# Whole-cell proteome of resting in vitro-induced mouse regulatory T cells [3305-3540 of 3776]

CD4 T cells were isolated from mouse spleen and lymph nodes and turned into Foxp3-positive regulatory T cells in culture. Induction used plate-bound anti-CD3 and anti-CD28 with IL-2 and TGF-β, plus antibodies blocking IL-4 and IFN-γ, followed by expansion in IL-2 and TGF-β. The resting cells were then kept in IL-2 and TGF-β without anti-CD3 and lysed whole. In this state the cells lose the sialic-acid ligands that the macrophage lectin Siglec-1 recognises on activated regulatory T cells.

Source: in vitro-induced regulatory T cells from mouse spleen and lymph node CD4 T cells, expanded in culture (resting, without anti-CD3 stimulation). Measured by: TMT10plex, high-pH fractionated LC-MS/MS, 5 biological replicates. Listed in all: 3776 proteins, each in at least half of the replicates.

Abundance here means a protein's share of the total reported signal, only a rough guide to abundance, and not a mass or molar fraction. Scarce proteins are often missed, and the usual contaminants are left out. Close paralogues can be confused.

| gene | name | share (ppm) |
| --- | --- | --- |
| Bcas3 | BCAS3 microtubule associated cell migration factor | 23 |
| Mtmr9 | Myotubularin-related protein 9 | 23 |
| Jak3 | Tyrosine-protein kinase JAK3 | 23 |
| Prkar2b | cAMP-dependent protein kinase type II-beta regulatory subunit | 23 |
| Poglut1 | Protein O-glucosyltransferase 1 | 23 |
| Usp36 | Ubiquitin carboxyl-terminal hydrolase 36 | 23 |
| Tjap1 | Tight junction-associated protein 1 | 23 |
| Gpbp1 | Vasculin | 23 |
| Jarid2 | Protein Jumonji | 22 |
| Cwc27 | Spliceosome-associated protein CWC27 homolog | 22 |
| Ppp1r13l | RelA-associated inhibitor | 22 |
| Ankrd46 | Ankyrin repeat domain-containing protein 46 | 22 |
| Mindy2 | Ubiquitin carboxyl-terminal hydrolase MINDY-2 | 22 |
| Rabif | Guanine nucleotide exchange factor MSS4 | 22 |
| Pex11b | Peroxisomal membrane protein 11B | 22 |
| Rnf2 | E3 ubiquitin-protein ligase RING2 | 22 |
| Strn4 | Striatin-4 | 22 |
| Sqor | Sulfide:quinone oxidoreductase, mitochondrial | 22 |
| Mrto4 | mRNA turnover protein 4 homolog | 22 |
| Armc10 | Armadillo repeat-containing protein 10 | 22 |
| Xpc | DNA repair protein complementing XP-C cells homolog | 22 |
| Vta1 | Vacuolar protein sorting-associated protein VTA1 homolog | 22 |
| Cep152 | Centrosomal protein of 152 kDa | 22 |
| Naa25 | N-alpha-acetyltransferase 25, NatB auxiliary subunit | 22 |
| Taok2 | Serine/threonine-protein kinase TAO2 | 22 |
| Cnot4 | CCR4-NOT transcription complex subunit 4 | 22 |
| Rsl24d1 | Probable ribosome biogenesis protein RLP24 | 22 |
| Nab1/Nab2 | NGFI-A-binding protein 1 | 22 |
| Bard1 | BRCA1-associated RING domain protein 1 | 22 |
| Q3TQI7 | Splicing factor C9orf78 homolog | 22 |
| Pdp1 | [Pyruvate dehydrogenase [acetyl-transferring]]-phosphatase 1, mitochondrial | 22 |
| Hddc2 | 5'-deoxynucleotidase HDDC2 | 22 |
| Kif14 | Kinesin-like protein KIF14 | 21 |
| Dera | Deoxyribose-phosphate aldolase | 21 |
| Helb | DNA helicase B | 21 |
| Taf5 | Transcription initiation factor TFIID subunit 5 | 21 |
| Phf12 | PHD finger protein 12 | 21 |
| Mars2 | Methionine--tRNA ligase, mitochondrial | 21 |
| Shkbp1 | SH3KBP1-binding protein 1 | 21 |
| Pno1 | RNA-binding protein PNO1 | 21 |
| Herc4 | Probable E3 ubiquitin-protein ligase HERC4 | 21 |
| Uimc1 | BRCA1-A complex subunit RAP80 | 21 |
| Ube2g1 | Ubiquitin-conjugating enzyme E2 G1 | 21 |
| D17h6s53e | Uncharacterized protein C6orf47 homolog | 21 |
| Tdrkh | Tudor and KH domain-containing protein | 21 |
| Dusp11 | RNA/RNP complex-1-interacting phosphatase | 21 |
| Cask | Peripheral plasma membrane protein CASK | 21 |
| Rnf185 | E3 ubiquitin-protein ligase RNF185 | 21 |
| Lamc3 | Laminin subunit gamma-3 | 21 |
| Fhip1b | FHF complex subunit HOOK-interacting protein 1B | 21 |
| Spc24 | Kinetochore protein Spc24 | 21 |
| Rnf41 | E3 ubiquitin-protein ligase NRDP1 | 21 |
| Znf335 | Zinc finger protein 335 | 21 |
| Tacc3 | Transforming acidic coiled-coil-containing protein 3 | 21 |
| Rfx1 | MHC class II regulatory factor RFX1 | 21 |
| Fancd2 | Fanconi anemia group D2 protein homolog | 21 |
| Prpf38a | Pre-mRNA-splicing factor 38A | 21 |
| Fads1 | Acyl-CoA (8-3)-desaturase | 21 |
| Ube2c | Ubiquitin-conjugating enzyme E2 C | 21 |
| Rbm4b | RNA-binding protein 4B | 21 |
| Nup42 | Nucleoporin NUP42 | 21 |
| Nudcd3 | NudC domain-containing protein 3 | 21 |
| Ndufc2 | NADH dehydrogenase [ubiquinone] 1 subunit C2 | 21 |
| Pogz | Pogo transposable element with ZNF domain | 21 |
| Mrps12 | Small ribosomal subunit protein uS12m | 21 |
| Smg7 | Nonsense-mediated mRNA decay factor SMG7 | 21 |
| Pcmt1 | Protein-L-isoaspartate(D-aspartate) O-methyltransferase | 21 |
| Znf143 | Zinc finger protein 143 | 21 |
| Mrtfa | Myocardin-related transcription factor A | 21 |
| Cdk5rap3 | CDK5 regulatory subunit-associated protein 3 | 20 |
| Wrap53 | Telomerase Cajal body protein 1 | 20 |
| Wdr47 | WD repeat-containing protein 47 | 20 |
| Dctn3 | Dynactin subunit 3 | 20 |
| Snx18 | Sorting nexin-18 | 20 |
| Trafd1 | TRAF-type zinc finger domain-containing protein 1 | 20 |
| H2ax | Histone H2AX | 20 |
| Gtf2ird1 | General transcription factor II-I repeat domain-containing protein 1 | 20 |
| Ino80b | INO80 complex subunit B | 20 |
| Ndc1 | Nucleoporin NDC1 | 20 |
| Mfn2 | Mitofusin-2 | 20 |
| Sema4b | Semaphorin-4B | 20 |
| Aim2 | Interferon-inducible protein AIM2 | 20 |
| Mpg | DNA-3-methyladenine glycosylase | 20 |
| Taok1 | Serine/threonine-protein kinase TAO1 | 20 |
| Tcirg1 | V-type proton ATPase subunit a | 20 |
| Runx1 | Runt-related transcription factor 1 | 20 |
| Hexa | Beta-hexosaminidase subunit alpha | 20 |
| Ipo4 | Importin-4 | 20 |
| Arrb2 | Beta-arrestin-2 | 20 |
| Mycbp2 | E3 ubiquitin-protein ligase MYCBP2 | 20 |
| Ascc3 | Activating signal cointegrator 1 complex subunit 3 | 20 |
| Ankrd54 | Ankyrin repeat domain-containing protein 54 | 20 |
| Tbx21 | T-box transcription factor TBX21 | 20 |
| Utp6 | U3 small nucleolar RNA-associated protein 6 homolog | 20 |
| Chm | Rab proteins geranylgeranyltransferase component A 1 | 20 |
| Icam1 | Intercellular adhesion molecule 1 | 20 |
| Mettl3 | N(6)-adenosine-methyltransferase catalytic subunit METTL3 | 20 |
| Ilvbl | 2-hydroxyacyl-CoA lyase 2 | 20 |
| Ctla2a | Protein CTLA-2-alpha | 20 |
| Brd8 | Bromodomain-containing protein 8 | 20 |
| Tax1bp3 | Tax1-binding protein 3 | 20 |
| Trappc12 | Trafficking protein particle complex subunit 12 | 20 |
| Osbpl7 | Oxysterol-binding protein | 19 |
| Brwd1 | Bromodomain and WD repeat-containing protein 1 | 19 |
| Zfp688 | Zinc finger protein 688 | 19 |
| Cdk2 | Cyclin-dependent kinase 2 | 19 |
| Mrpl53 | Large ribosomal subunit protein mL53 | 19 |
| Racgap1 | Rac GTPase-activating protein 1 | 19 |
| Gon4l | GON-4-like protein | 19 |
| Tnfrsf13b | Tumor necrosis factor receptor superfamily member 13B | 19 |
| Prpf18 | Pre-mRNA-splicing factor 18 | 19 |
| Cblb | E3 ubiquitin-protein ligase CBL-B | 19 |
| Dhx34 | Probable ATP-dependent RNA helicase DHX34 | 19 |
| Nlrc5 | Protein NLRC5 | 19 |
| Lamc1 | Laminin subunit gamma-1 | 19 |
| Kdm5b | Lysine-specific demethylase 5B | 19 |
| Q5XFZ0 | UPF0711 protein C18orf21 homolog | 19 |
| Trmt5 | tRNA (guanine(37)-N(1))-methyltransferase | 19 |
| Rilpl2 | RILP-like protein 2 | 19 |
| Cers2 | Ceramide synthase 2 | 19 |
| Ncln | BOS complex subunit NCLN | 19 |
| Tpcn1 | Two pore calcium channel protein 1 | 19 |
| Gcc2 | GRIP and coiled-coil domain-containing protein 2 | 19 |
| Uqcrb | Cytochrome b-c1 complex subunit 7 | 19 |
| Wdr90 | WD repeat-containing protein 90 | 19 |
| Hdhd5 | Haloacid dehalogenase-like hydrolase domain-containing 5 | 19 |
| Ehhadh | Peroxisomal bifunctional enzyme | 19 |
| Arhgap5 | Rho GTPase-activating protein 5 | 19 |
| Hip1 | Huntingtin-interacting protein 1 | 19 |
| Ddx43 | RNA helicase | 19 |
| Prmt6 | Protein arginine N-methyltransferase 6 | 19 |
| Ppp1r21 | Protein phosphatase 1 regulatory subunit 21 | 19 |
| Clpx | ATP-dependent clpX-like chaperone, mitochondrial | 19 |
| Ranbp10 | Ran-binding protein 10 | 19 |
| Ears2 | Nondiscriminating glutamyl-tRNA synthetase EARS2, mitochondrial | 19 |
| Whr1 | Winged helix repair factor 1 | 19 |
| Cdc27 | Cell division cycle protein 27 homolog | 19 |
| Epc1 | Enhancer of polycomb homolog 1 | 19 |
| Ttn | Titin | 18 |
| Traf3ip3 | TRAF3-interacting JNK-activating modulator | 18 |
| Traf5 | TNF receptor-associated factor 5 | 18 |
| Rgl2 | Ral guanine nucleotide dissociation stimulator-like 2 | 18 |
| Nup54 | Nuclear pore complex protein Nup54 | 18 |
| Gimap7 | GTPase, IMAP family member 7 | 18 |
| Clspn | Claspin | 18 |
| Eif2ak2 | Interferon-induced, double-stranded RNA-activated protein kinase | 18 |
| Carhsp1 | Calcium-regulated heat stable protein 1 | 18 |
| Degs1 | Sphingolipid delta(4)-desaturase DES1 | 18 |
| Dda1 | DET1- and DDB1-associated protein 1 | 18 |
| Map2 | Microtubule-associated protein 2 | 18 |
| Rbm43 | RNA-binding protein 43 | 18 |
| Taf3 | Transcription initiation factor TFIID subunit 3 | 18 |
| Nfxl1 | Nuclear transcription factor, X-box binding-like 1 | 18 |
| Cnpy4 | Protein canopy homolog 4 | 18 |
| Pds5b | Sister chromatid cohesion protein PDS5 homolog B | 18 |
| Qser1 | Glutamine and serine-rich protein 1 | 18 |
| Bloc1s3 | Biogenesis of lysosome-related organelles complex 1 subunit 3 | 18 |
| Lin9 | Protein lin-9 homolog | 18 |
| Sdf2 | Stromal cell-derived factor 2 | 18 |
| Fam76b | Protein FAM76B | 18 |
| Apex2 | DNA-(apurinic or apyrimidinic site) endonuclease 2 | 18 |
| Ptprs | Receptor-type tyrosine-protein phosphatase S | 18 |
| Znf668 | Zinc finger protein 668 | 18 |
| Flywch1 | FLYWCH-type zinc finger-containing protein 1 | 18 |
| Hps5 | BLOC-2 complex member HPS5 | 18 |
| Ubqln4 | Ubiquilin-4 | 18 |
| Ralgapb | Ral GTPase-activating protein subunit beta | 18 |
| Cry1 | Cryptochrome-1 | 18 |
| Csrnp1 | Cysteine/serine-rich nuclear protein 1 | 18 |
| Pfdn6 | Prefoldin subunit 6 | 18 |
| Gys1 | Glycogen [starch] synthase, muscle | 18 |
| Prkch | Protein kinase C eta type | 17 |
| Cyp51a1 | Lanosterol 14-alpha demethylase | 17 |
| Pacsin2 | Protein kinase C and casein kinase substrate in neurons protein 2 | 17 |
| Donson | Protein downstream neighbor of Son | 17 |
| Eef1e1 | Eukaryotic translation elongation factor 1 epsilon-1 | 17 |
| Znf609 | Zinc finger protein 609 | 17 |
| Adap1 | ArfGAP with dual PH domains 1 | 17 |
| Ovca2 | Esterase OVCA2 | 17 |
| Trappc11 | Trafficking protein particle complex subunit 11 | 17 |
| Meaf6 | Chromatin modification-related protein MEAF6 | 17 |
| Prkar2a | cAMP-dependent protein kinase type II-alpha regulatory subunit | 17 |
| Recql4 | ATP-dependent DNA helicase Q4 | 17 |
| Trim32 | E3 ubiquitin-protein ligase TRIM32 | 17 |
| Pkp4 | Plakophilin-4 | 17 |
| Ifrd1 | Interferon-related developmental regulator 1 | 17 |
| Malt1 | Mucosa-associated lymphoid tissue lymphoma translocation protein 1 homolog | 17 |
| Kiaa1671 | Uncharacterized protein KIAA1671 | 17 |
| Chid1 | Chitinase domain-containing protein 1 | 17 |
| Srfbp1 | Serum response factor-binding protein 1 | 17 |
| Dapk2 | Death-associated protein kinase 2 | 17 |
| Mkrn1 | E3 ubiquitin-protein ligase makorin-1 | 16 |
| Gbp6 | Guanylate-binding protein 6 | 16 |
| Ints12 | Integrator complex subunit 12 | 16 |
| Atf7 | Cyclic AMP-dependent transcription factor ATF-7 | 16 |
| Dnmt3a | DNA (cytosine-5)-methyltransferase 3A | 16 |
| Ubqln2 | Ubiquilin-2 | 16 |
| Nfx1 | Transcriptional repressor NF-X1 | 16 |
| Ptpn12 | Tyrosine-protein phosphatase non-receptor type 12 | 16 |
| Cchcr1 | Coiled-coil alpha-helical rod protein 1 | 16 |
| Zfyve1 | Zinc finger FYVE domain-containing protein 1 | 16 |
| Hectd4 | HECT domain E3 ubiquitin protein ligase 4 | 16 |
| Aga | N(4)-(beta-N-acetylglucosaminyl)-L-asparaginase | 16 |
| Vps4a | Vacuolar protein sorting-associated protein 4A | 16 |
| Thoc3 | THO complex subunit 3 | 16 |
| Rnf149 | E3 ubiquitin-protein ligase RNF149 | 16 |
| Kat14 | Cysteine-rich protein 2-binding protein | 16 |
| Trim11 | E3 ubiquitin-protein ligase TRIM11 | 16 |
| Bag1 | BAG family molecular chaperone regulator 1 | 16 |
| Arl3 | ADP-ribosylation factor-like protein 3 | 16 |
| Zrsr2 | U2 small nuclear ribonucleoprotein auxiliary factor 35 kDa subunit-related protein 2 | 16 |
| Scrn2 | Secernin-2 | 16 |
| Hip1r | Huntingtin-interacting protein 1-related protein | 16 |
| Cdc25b | M-phase inducer phosphatase 2 | 16 |
| Gpank1 | G patch domain and ankyrin repeat-containing protein 1 | 16 |
| Trip4 | Activating signal cointegrator 1 | 16 |
| Traf4 | TNF receptor-associated factor 4 | 16 |
| Ttc5 | Tetratricopeptide repeat protein 5 | 16 |
| Dnajc3 | DnaJ homolog subfamily C member 3 | 16 |
| Pde12 | 2',5'-phosphodiesterase 12 | 16 |
| Pank1 | Pantothenate kinase 1 | 16 |
| Ric8a | Chaperone Ric-8A | 16 |
| Tjp1 | Tight junction protein 1 | 16 |
| Fkbp2 | Peptidyl-prolyl cis-trans isomerase FKBP2 | 16 |
| Zfand3 | AN1-type zinc finger protein 3 | 16 |
| Sts | Steryl-sulfatase | 16 |
| Galnt4 | Polypeptide N-acetylgalactosaminyltransferase 4 | 16 |
| Cep68 | Centrosomal protein of 68 kDa | 16 |
| Mtpap | Poly(A) RNA polymerase, mitochondrial | 16 |
| Daxx | Death domain-associated protein 6 | 16 |
| Xpo5 | Exportin-5 | 15 |
| Hltf | Helicase-like transcription factor | 15 |
| Cenpf | Centromere protein F | 15 |
| Foxo3 | Forkhead box protein O3 | 15 |
| Rlf | Rearranged L-myc fusion sequence | 15 |
| Jcad | Junctional cadherin 5-associated protein | 15 |